## spoVG (Putative septation protein SpoVG), Bacillus subtilis

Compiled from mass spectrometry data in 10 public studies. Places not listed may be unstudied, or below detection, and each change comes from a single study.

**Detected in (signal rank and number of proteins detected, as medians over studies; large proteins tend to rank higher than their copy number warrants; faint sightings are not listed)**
* cultured cells  no. 350 of 1700 (6 studies, 160 to 840)
* spores and germinating cells  no. 770 of 1500 (1 study)
* spores  no. 860 of 1800 (1 study)

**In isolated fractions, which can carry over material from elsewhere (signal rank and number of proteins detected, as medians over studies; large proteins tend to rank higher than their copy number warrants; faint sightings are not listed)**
* cultured cells, cytosol  no. 150 of 930 (2 studies, 120 to 180)

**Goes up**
* 3% ethanol (60 min) vs untreated [Bacillus subtilis PY79 wild-type cells]: 2.4-fold (n=3)
* 3% ethanol (60 min) vs untreated, in stressosome deletion strain [Bacillus subtilis PY79 cells with clean deletion of rsbRA-rsbS and all other stressosome components]: 3.6-fold (n=3)
* 3% ethanol (60 min) vs untreated, in rsbRA/rsbS stop-codon strain [Bacillus subtilis PY79 cells with stop codons in rsbRA and rsbS and deletion of other stressosome components]: 3.7-fold (n=3)
* 60 min at 54 °C vs before heat shock, wild type [Bacillus subtilis cultures grown in LB medium at 37 °C]: 3.3-fold (n=3)
* transition phase vs late exponential phase, wild type [Bacillus subtilis 168 cells grown in LB]: 3.2-fold (n=4)
* transition phase vs late exponential phase, ymcA deletion [Bacillus subtilis 168 cells grown in LB]: 2.8-fold (n=4)

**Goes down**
* 1 mM diamide for 1 h vs untreated control [cytosolic proteins of Bacillus subtilis 168 trp+ grown in Belitsky minimal medium]: 2.2-fold (n=3)
* ymcA deletion vs wild type, 60 min after shift to 54 °C [Bacillus subtilis cultures grown in LB medium at 37 °C]: 3.9-fold (n=3)
* ymcA deletion vs wild type, late exponential phase [Bacillus subtilis 168 cells grown in LB]: 4.8-fold (n=4)
* ymcA deletion vs (p)ppGpp0 parent, late exponential phase [Bacillus subtilis 168 cells grown in LB]: 5.4-fold (n=4)